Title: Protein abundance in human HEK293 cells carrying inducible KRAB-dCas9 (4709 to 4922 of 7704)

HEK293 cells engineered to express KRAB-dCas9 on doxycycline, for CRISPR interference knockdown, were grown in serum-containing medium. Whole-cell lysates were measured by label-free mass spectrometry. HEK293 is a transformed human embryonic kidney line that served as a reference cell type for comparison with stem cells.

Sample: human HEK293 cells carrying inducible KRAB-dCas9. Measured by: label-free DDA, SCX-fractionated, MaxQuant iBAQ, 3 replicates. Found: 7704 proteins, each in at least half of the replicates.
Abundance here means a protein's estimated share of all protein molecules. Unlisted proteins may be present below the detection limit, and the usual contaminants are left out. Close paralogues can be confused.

4709. STK38 (Serine/threonine-protein kinase 38) [6.6 ppm]
4710. MYLK (Myosin light chain kinase, smooth muscle) [6.6 ppm]
4711. NKIRAS2 (NF-kappa-B inhibitor-interacting Ras-like protein 2) [6.6 ppm]
4712. RBMX2 (RNA-binding motif protein, X-linked 2) [6.6 ppm]
4713. TRIM11 (E3 ubiquitin-protein ligase TRIM11) [6.6 ppm]
4714. MEAF6 (Chromatin modification-related protein MEAF6) [6.6 ppm]
4715. NAPRT (Nicotinate phosphoribosyltransferase) [6.6 ppm]
4716. DYNLT2B (Dynein light chain Tctex-type protein 2B) [6.6 ppm]
4717. ABITRAM (Protein Abitram) [6.6 ppm]
4718. POLR1H (DNA-directed RNA polymerase I subunit RPA12) [6.6 ppm]
4719. PEX7 (Peroxisomal targeting signal 2 receptor) [6.6 ppm]
4720. RNPC3 (RNA-binding region-containing protein 3) [6.5 ppm]
4721. INO80D (INO80 complex subunit D) [6.5 ppm]
4722. XRCC3 (DNA repair protein XRCC3) [6.5 ppm]
4723. TUBE1 (Tubulin epsilon chain) [6.5 ppm]
4724. TFAP4 (Transcription factor AP-4) [6.5 ppm]
4725. DGKH (Diacylglycerol kinase eta) [6.5 ppm]
4726. PHACTR4 (Phosphatase and actin regulator 4) [6.5 ppm]
4727. NSUN6 (tRNA (cytosine(72)-C(5))-methyltransferase NSUN6) [6.5 ppm]
4728. WASF1 (Actin-binding protein WASF1) [6.5 ppm]
4729. MAP4K3 (Mitogen-activated protein kinase kinase kinase kinase 3) [6.5 ppm]
4730. RHOT1 (Mitochondrial Rho GTPase 1) [6.5 ppm]
4731. LGALS3BP (Galectin-3-binding protein) [6.5 ppm]
4732. TNFRSF10B (Tumor necrosis factor receptor superfamily member 10B) [6.5 ppm]
4733. SNIP1 (Smad nuclear-interacting protein 1) [6.5 ppm]
4734. USP8 (Ubiquitin carboxyl-terminal hydrolase 8) [6.5 ppm]
4735. C2orf68 (UPF0561 protein C2orf68) [6.4 ppm]
4736. SMUG1 (Single-strand selective monofunctional uracil DNA glycosylase) [6.4 ppm]
4737. GPATCH11 (G patch domain-containing protein 11) [6.4 ppm]
4738. SS18L2 (SS18-like protein 2) [6.4 ppm]
4739. CHDH (Choline dehydrogenase, mitochondrial) [6.4 ppm]
4740. YIPF6 (Protein YIPF6) [6.4 ppm]
4741. KIF14 (Kinesin-like protein KIF14) [6.4 ppm]
4742. E2F4 (Transcription factor E2F4) [6.4 ppm]
4743. SMG8 (Nonsense-mediated mRNA decay factor SMG8) [6.4 ppm]
4744. ZNF664 (Zinc finger protein 664) [6.4 ppm]
4745. LNPEP (Leucyl-cystinyl aminopeptidase) [6.4 ppm]
4746. PTPN9 (Tyrosine-protein phosphatase non-receptor type 9) [6.4 ppm]
4747. CDCA3 (Cell division cycle-associated protein 3) [6.4 ppm]
4748. RPAP2 (Putative RNA polymerase II subunit B1 CTD phosphatase RPAP2) [6.4 ppm]
4749. STXBP4 (Syntaxin-binding protein 4) [6.4 ppm]
4750. AGO1 (Protein argonaute-1) [6.4 ppm]
4751. UBL3 (Ubiquitin-like protein 3) [6.4 ppm]
4752. TRPT1 (tRNA 2'-phosphotransferase 1) [6.4 ppm]
4753. DUSP11 (RNA/RNP complex-1-interacting phosphatase) [6.4 ppm]
4754. MTNAP1 (Mitochondrial nucleoid-associated protein 1) [6.4 ppm]
4755. ARL15 (ADP-ribosylation factor-like protein 15) [6.4 ppm]
4756. PRRC2B (Protein PRRC2B) [6.3 ppm]
4757. PIBF1 (Progesterone-induced-blocking factor 1) [6.3 ppm]
4758. SLU7 (Pre-mRNA-splicing factor SLU7) [6.3 ppm]
4759. HDAC8 (Histone deacetylase 8) [6.3 ppm]
4760. LYSMD1 (LysM and putative peptidoglycan-binding domain-containing protein 1) [6.3 ppm]
4761. TDRKH (Tudor and KH domain-containing protein) [6.3 ppm]
4762. EHHADH (Peroxisomal bifunctional enzyme) [6.3 ppm]
4763. RBL1 (Retinoblastoma-like protein 1) [6.3 ppm]
4764. FZD7 (Frizzled-7) [6.3 ppm]
4765. BAZ2A (Bromodomain adjacent to zinc finger domain protein 2A) [6.3 ppm]
4766. ERMP1 (Endoplasmic reticulum metallopeptidase 1) [6.3 ppm]
4767. TCEAL3 (Transcription elongation factor A protein-like 3) [6.3 ppm]
4768. MAN2B1 (Lysosomal alpha-mannosidase) [6.3 ppm]
4769. NFKBIA (NF-kappa-B inhibitor alpha) [6.3 ppm]
4770. UBE2J2 (Ubiquitin-conjugating enzyme E2 J2) [6.3 ppm]
4771. RECQL5 (ATP-dependent DNA helicase Q5) [6.3 ppm]
4772. TWSG1 (Twisted gastrulation protein homolog 1) [6.3 ppm]
4773. WDR45B (WD repeat domain phosphoinositide-interacting protein 3) [6.3 ppm]
4774. VPS35L (VPS35 endosomal protein-sorting factor-like) [6.3 ppm]
4775. BCAS3 (BCAS3 microtubule associated cell migration factor) [6.3 ppm]
4776. ABI2 (Abl interactor 2) [6.3 ppm]
4777. ETFDH (Electron transfer flavoprotein-ubiquinone oxidoreductase, mitochondrial) [6.3 ppm]
4778. MRM2 (rRNA methyltransferase 2, mitochondrial) [6.3 ppm]
4779. TYSND1 (Peroxisomal leader peptide-processing protease) [6.2 ppm]
4780. SLMAP (Sarcolemmal membrane-associated protein) [6.2 ppm]
4781. PTK2 (Focal adhesion kinase 1) [6.2 ppm]
4782. FLVCR1 (Choline/ethanolamine transporter FLVCR1) [6.2 ppm]
4783. EXTL2 (Exostosin-like 2) [6.2 ppm]
4784. ARHGEF12 (Rho guanine nucleotide exchange factor 12) [6.2 ppm]
4785. F11R (Junctional adhesion molecule A) [6.2 ppm]
4786. FLCN (Folliculin) [6.2 ppm]
4787. DCAF16 (DDB1- and CUL4-associated factor 16) [6.2 ppm]
4788. PPDPF (Pancreatic progenitor cell differentiation and proliferation factor) [6.2 ppm]
4789. PIP4P1 (Type 1 phosphatidylinositol 4,5-bisphosphate 4-phosphatase) [6.2 ppm]
4790. CHURC1-FNTB (Protein farnesyltransferase subunit beta) [6.2 ppm]
4791. ADAM9 (Disintegrin and metalloproteinase domain-containing protein 9) [6.2 ppm]
4792. ZFAND6 (AN1-type zinc finger protein 6) [6.2 ppm]
4793. ANKHD1 (Ankyrin repeat and KH domain-containing protein 1) [6.2 ppm]
4794. PPP1R11 (E3 ubiquitin-protein ligase PPP1R11) [6.2 ppm]
4795. MBOAT7 (Membrane-bound acylglycerophosphatidylinositol O-acyltransferase MBOAT7) [6.2 ppm]
4796. GSTCD (Glutathione S-transferase C-terminal domain-containing protein) [6.2 ppm]
4797. HSPA12A (Heat shock 70 kDa protein 12A) [6.1 ppm]
4798. ZNHIT1 (Zinc finger HIT domain-containing protein 1) [6.1 ppm]
4799. EMC9 (ER membrane protein complex subunit 9) [6.1 ppm]
4800. KLHDC3 (Kelch domain-containing protein 3) [6.1 ppm]
4801. SHPRH (E3 ubiquitin-protein ligase SHPRH) [6.1 ppm]
4802. RAB22A (Ras-related protein Rab-22A) [6.1 ppm]
4803. CAAP1 (Caspase activity and apoptosis inhibitor 1) [6.1 ppm]
4804. USP3 (Ubiquitin carboxyl-terminal hydrolase 3) [6.1 ppm]
4805. SCML2 (Sex comb on midleg-like protein 2) [6.1 ppm]
4806. HLCS (Biotin--protein ligase) [6.1 ppm]
4807. SIRT5 (NAD-dependent protein deacylase sirtuin-5, mitochondrial) [6.1 ppm]
4808. CDC42BPB (Serine/threonine-protein kinase MRCK beta) [6.1 ppm]
4809. NDUFAF7 (Protein arginine methyltransferase NDUFAF7, mitochondrial) [6.1 ppm]
4810. AMZ2 (Archaemetzincin-2) [6 ppm]
4811. AKT2 (RAC-beta serine/threonine-protein kinase) [6 ppm]
4812. SLC5A6 (Sodium-dependent multivitamin transporter) [6 ppm]
4813. C9orf85 (Uncharacterized protein C9orf85) [6 ppm]
4814. ZMIZ2 (Zinc finger MIZ domain-containing protein 2) [6 ppm]
4815. RICTOR (Rapamycin-insensitive companion of mTOR) [6 ppm]
4816. VMA22 (Vacuolar ATPase assembly protein VMA22) [6 ppm]
4817. KHDC4 (KH homology domain-containing protein 4) [6 ppm]
4818. NDE1 (Nuclear distribution protein nudE homolog 1) [6 ppm]
4819. BRAP (BRCA1-associated protein) [6 ppm]
4820. ROCK1 (Rho-associated protein kinase 1) [6 ppm]
4821. INTS10 (Integrator complex subunit 10) [6 ppm]
4822. LENG8 (Leukocyte receptor cluster member 8) [6 ppm]
4823. MCCC1 (Methylcrotonoyl-CoA carboxylase subunit alpha, mitochondrial) [6 ppm]
4824. TNKS (Poly [ADP-ribose] polymerase tankyrase-1) [6 ppm]
4825. PAX6 (Paired box protein Pax-6) [6 ppm]
4826. STX17 (Syntaxin-17) [6 ppm]
4827. CCN3 (CCN family member 3) [6 ppm]
4828. ITPK1 (Inositol-tetrakisphosphate 1-kinase) [6 ppm]
4829. DHDDS (Dehydrodolichyl diphosphate synthase complex subunit DHDDS) [6 ppm]
4830. KIDINS220 (Kinase D-interacting substrate of 220 kDa) [5.9 ppm]
4831. EIF4EBP2 (Eukaryotic translation initiation factor 4E-binding protein 2) [5.9 ppm]
4832. FDX2 (Ferredoxin-2, mitochondrial) [5.9 ppm]
4833. BRD7 (Bromodomain-containing protein 7) [5.9 ppm]
4834. ORMDL3 (ORM1-like protein 3) [5.9 ppm]
4835. CDKN2AIP (CDKN2A-interacting protein) [5.9 ppm]
4836. TMEM192 (Transmembrane protein 192) [5.9 ppm]
4837. RAD54L2 (Helicase ARIP4) [5.9 ppm]
4838. ZNF703 (Zinc finger protein 703) [5.9 ppm]
4839. PTOV1 (Prostate tumor-overexpressed gene 1 protein) [5.9 ppm]
4840. APOOL (MICOS complex subunit MIC27) [5.9 ppm]
4841. KLRG2 (Killer cell lectin-like receptor subfamily G member 2) [5.9 ppm]
4842. DDX59 (Probable ATP-dependent RNA helicase DDX59) [5.9 ppm]
4843. TRABD (TraB domain-containing protein) [5.9 ppm]
4844. PIGT (GPI-anchor transamidase component PIGT) [5.9 ppm]
4845. TAF6L (TAF6-like RNA polymerase II p300/CBP-associated factor-associated factor 65 kDa subunit 6L) [5.9 ppm]
4846. PPFIBP1 (Liprin-beta-1) [5.9 ppm]
4847. VCPIP1 (Deubiquitinating protein VCPIP1) [5.9 ppm]
4848. STK3 (Serine/threonine-protein kinase 3) [5.9 ppm]
4849. EIF4ENIF1 (Eukaryotic translation initiation factor 4E transporter) [5.9 ppm]
4850. USP36 (Ubiquitin carboxyl-terminal hydrolase 36) [5.9 ppm]
4851. GPALPP1 (GPALPP motifs-containing protein 1) [5.9 ppm]
4852. ZNF148 (Zinc finger protein 148) [5.9 ppm]
4853. CRELD2 (Protein disulfide isomerase CRELD2) [5.9 ppm]
4854. AMD1 (S-adenosylmethionine decarboxylase proenzyme) [5.8 ppm]
4855. RAPGEF6 (Rap guanine nucleotide exchange factor 6) [5.8 ppm]
4856. SPARC (SPARC) [5.8 ppm]
4857. NAA30 (N-alpha-acetyltransferase 30) [5.8 ppm]
4858. PPP4R3B (Serine/threonine-protein phosphatase 4 regulatory subunit 3B) [5.8 ppm]
4859. MED19 (Mediator of RNA polymerase II transcription subunit 19) [5.8 ppm]
4860. MANEA (Glycoprotein endo-alpha-1,2-mannosidase) [5.8 ppm]
4861. CASP6 (Caspase-6) [5.8 ppm]
4862. SLC35E1 (Solute carrier family 35 member E1) [5.8 ppm]
4863. PRKD2 (Serine/threonine-protein kinase D2) [5.8 ppm]
4864. PISD (Phosphatidylserine decarboxylase proenzyme, mitochondrial) [5.8 ppm]
4865. CREBZF (CREB/ATF bZIP transcription factor) [5.8 ppm]
4866. GCC2 (GRIP and coiled-coil domain-containing protein 2) [5.8 ppm]
4867. RELL1 (RELT-like protein 1) [5.8 ppm]
4868. RAB24 (Ras-related protein Rab-24) [5.8 ppm]
4869. VAMP4 (Vesicle-associated membrane protein 4) [5.8 ppm]
4870. ZNF462 (Zinc finger protein 462) [5.8 ppm]
4871. FBXO5 (F-box only protein 5) [5.8 ppm]
4872. CPS1 (Carbamoyl-phosphate synthase [ammonia], mitochondrial) [5.8 ppm]
4873. SELENOT (Thioredoxin reductase-like selenoprotein T) [5.8 ppm]
4874. ASL (Argininosuccinate lyase) [5.8 ppm]
4875. NSD2 (Histone-lysine N-methyltransferase NSD2) [5.8 ppm]
4876. STAU2 (Double-stranded RNA-binding protein Staufen homolog 2) [5.7 ppm]
4877. COA1 (Cytochrome c oxidase assembly factor 1 homolog) [5.7 ppm]
4878. DACH1 (Dachshund homolog 1) [5.7 ppm]
4879. MICU2 (Calcium uptake protein 2, mitochondrial) [5.7 ppm]
4880. SLC7A6OS (Probable RNA polymerase II nuclear localization protein SLC7A6OS) [5.7 ppm]
4881. CBX8 (Chromobox protein homolog 8) [5.7 ppm]
4882. BNIP2 (BCL2/adenovirus E1B 19 kDa protein-interacting protein 2) [5.7 ppm]
4883. TAF5L (TAF5-like RNA polymerase II p300/CBP-associated factor-associated factor 65 kDa subunit 5L) [5.7 ppm]
4884. RAD9A (Cell cycle checkpoint control protein RAD9A) [5.7 ppm]
4885. LAMA1 (Laminin subunit alpha-1) [5.7 ppm]
4886. FBRS (Probable fibrosin-1) [5.7 ppm]
4887. IVNS1ABP (Influenza virus NS1A-binding protein) [5.7 ppm]
4888. MAPK12 (Mitogen-activated protein kinase 12) [5.7 ppm]
4889. GPATCH8 (G patch domain-containing protein 8) [5.7 ppm]
4890. DNMT3A (DNA (cytosine-5)-methyltransferase 3A) [5.7 ppm]
4891. COMMD10 (COMM domain-containing protein 10) [5.7 ppm]
4892. VPS11 (Vacuolar protein sorting-associated protein 11 homolog) [5.7 ppm]
4893. PHAF1 (Phagosome assembly factor 1) [5.7 ppm]
4894. TTC38 (Tetratricopeptide repeat protein 38) [5.7 ppm]
4895. NUBPL (Iron-sulfur cluster transfer protein NUBPL) [5.7 ppm]
4896. SFXN2 (Sideroflexin-2) [5.6 ppm]
4897. FKBPL (FK506-binding protein-like) [5.6 ppm]
4898. ABLIM1 (Actin-binding LIM protein 1) [5.6 ppm]
4899. WLS (Protein wntless homolog) [5.6 ppm]
4900. DPH7 (Diphthine methyltransferase) [5.6 ppm]
4901. MRM1 (rRNA methyltransferase 1, mitochondrial) [5.6 ppm]
4902. FHIT (Bis(5'-adenosyl)-triphosphatase) [5.6 ppm]
4903. ZNRF2 (E3 ubiquitin-protein ligase ZNRF2) [5.6 ppm]
4904. AP3M2 (AP-3 complex subunit mu-2) [5.6 ppm]
4905. KIF1B (Kinesin-like protein KIF1B) [5.6 ppm]
4906. PJA2 (E3 ubiquitin-protein ligase Praja-2) [5.6 ppm]
4907. SCRN3 (Secernin-3) [5.6 ppm]
4908. BTG3 (Protein BTG3) [5.6 ppm]
4909. UCKL1 (Uridine-cytidine kinase-like 1) [5.6 ppm]
4910. SELENOH (Selenoprotein H) [5.6 ppm]
4911. DPPA4 (Developmental pluripotency-associated protein 4) [5.6 ppm]
4912. VGLL4 (Transcription cofactor vestigial-like protein 4) [5.6 ppm]
4913. PSMC3IP (Homologous-pairing protein 2 homolog) [5.6 ppm]
4914. PTER (N-acetyltaurine hydrolase) [5.6 ppm]
4915. SIRT2 (NAD-dependent protein deacetylase sirtuin-2) [5.6 ppm]
4916. LGALS1 (Galectin-1) [5.6 ppm]
4917. MAP3K4 (Mitogen-activated protein kinase kinase kinase 4) [5.6 ppm]
4918. VEZF1 (Vascular endothelial zinc finger 1) [5.6 ppm]
4919. ALDH1A2 (Retinal dehydrogenase 2) [5.6 ppm]
4920. EXOG (Nuclease EXOG, mitochondrial) [5.6 ppm]
4921. XPNPEP3 (Xaa-Pro aminopeptidase 3) [5.5 ppm]
4922. CPTP (Ceramide-1-phosphate transfer protein) [5.5 ppm]